Bos taurus HNRNPUL2 Heteroous nuclear ribonucleoprotein U like 2

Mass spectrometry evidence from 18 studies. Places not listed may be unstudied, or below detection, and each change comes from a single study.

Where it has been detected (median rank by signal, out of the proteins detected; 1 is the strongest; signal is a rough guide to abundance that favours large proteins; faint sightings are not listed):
- granulosa cells	no. 290 of 4100 (1 study)
- arcuate nucleus	no. 380 of 4300 (1 study)
- anterior pituitary	no. 450 of 3800 (1 study)
- rumen epithelium	no. 410 of 3000 (1 study)
- testis	no. 560 of 4400 (1 study)
- submandibular gland	no. 500 of 3100 (1 study)
- blastocyst	no. 500 of 2200 (2 studies, 370 to 620)
- myoblasts	no. 860 of 4800 (1 study)
- MDBK cells	no. 720 of 3100 (1 study)
- MDBK cells (Bos taurus with Caprine alphaherpesvirus 1)	no. 800 of 3100 (1 study)
- cumulus cells	no. 690 of 2100 (1 study)
- endometrial epithelial cells	no. 630 of 1700 (1 study)
- kidney	no. 1100 of 5200 (1 study)
- corpus luteum	no. 680 of 1700 (1 study)
- milk somatic cells	no. 840 of 1500 (1 study)

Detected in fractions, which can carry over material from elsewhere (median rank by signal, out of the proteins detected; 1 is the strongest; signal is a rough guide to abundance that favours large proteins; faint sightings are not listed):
- uterine fluid, extracellular vesicles	no. 180 of 1200 (1 study)
- endometrium, decellularized extracellular matrix	no. 310 of 1900 (1 study)
- ovarian medulla, decellularized extracellular matrix	no. 390 of 2200 (1 study)
- ovarian cortex, decellularized extracellular matrix	no. 360 of 1900 (1 study)
- oviduct, decellularized extracellular matrix	no. 540 of 2500 (1 study)

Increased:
- pools of 4 in vivo-developed embryos from Holstein donor cows; blastocyst vs 8-12 cell stage: quantified only in blastocyst (n=4)

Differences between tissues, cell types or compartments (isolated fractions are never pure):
- Bos taurus decellularized extracellular matrix; endometrium vs oviduct: 1.6-fold higher (n=10)